Title: Danio rerio Alpha-soluble NSF attachment protein (NAPA)

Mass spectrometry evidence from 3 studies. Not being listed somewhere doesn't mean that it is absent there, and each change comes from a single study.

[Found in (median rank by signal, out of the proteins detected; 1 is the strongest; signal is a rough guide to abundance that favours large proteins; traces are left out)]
embryo; rank 1400 of 7700 (1 study)
liver; rank 2300 of 5200 (1 study)
larva; rank 2800 of 6000 (1 study)